**Mitochondrial nucleoid-associated protein 1 (Mtnap1) in Mus musculus [Q6PIX9]**

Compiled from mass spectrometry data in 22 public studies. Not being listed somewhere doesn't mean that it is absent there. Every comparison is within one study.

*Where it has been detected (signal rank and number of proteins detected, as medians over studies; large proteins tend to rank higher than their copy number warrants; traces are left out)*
- round spermatids: rank 2300 of 6100 (2 studies, 2200 to 2400)
- testis: rank 2600 of 5500 (4 studies, 2400 to 2700)
- mini-oocytes: rank 2700 of 6000 (1 study)
- embryonic stem cells: rank 3700 of 6600 (6 studies, 1500 to 5400)
- spermatogonia: rank 3600 of 5900 (2 studies, 2900 to 4200)
- CGR8 cells: rank 3900 of 6000 (1 study)
- hepatoma cells: rank 5700 of 8600 (1 study)

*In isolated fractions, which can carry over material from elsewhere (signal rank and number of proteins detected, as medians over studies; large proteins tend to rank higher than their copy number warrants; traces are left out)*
- embryonic stem cells, chromatin: rank 2200 of 7900 (1 study)

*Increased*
- B cells purified from lymph nodes of adult C57BL/6 mice; anti-CD40 + IL-4 (40 h) vs naive: 2.3x (n=3)
- B cells purified from lymph nodes of adult C57BL/6 mice; anti-IgM + IL-4 (40 h) vs naive: 3.6x (n=3)
- mouse EPP2 pancreatic cancer cells with doxycycline-induced Cas9; Elp3 knockout vs control, both with 50 nM rapamycin: 2.4x (n=5)
- ultrapure mitochondria isolated from hearts of 17-week-old mice; Ssbp1 knockout vs control: 3.4x (n=5)
- sorted male germ cells from mouse testis; round spermatids vs late diplotene spermatocytes: 100x (n=3)

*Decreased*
- splenic CD23+ B cells from mice, purified and stimulated in vitro; TLR9 ligand added vs none, in wild-type B cells stimulated with anti-IgM and anti-CD40: 2.1x (n=4)
- splenic CD23+ B cells from mice, purified and stimulated in vitro; TLR9 ligand added vs none, in Rock1 knockout B cells stimulated with anti-IgM and anti-CD40: 2.2x (n=4)
- mouse embryonic stem cells (E14TG2a) differentiated towards epiblast-like cells; 48 h of epiblast-like cell induction vs untreated: 1.8x (n=4)
- mouse embryonic stem cells (E14TG2a) differentiated towards epiblast-like cells; 72 h of epiblast-like cell induction vs untreated: 2.1x (n=4)
- mouse embryonic stem cell-derived gastruloids; 96 h vs 0 h: 1.8x (n=3)
- testes of adult mice; Mov10l1 conditional knockout vs littermate control: 44x (n=5)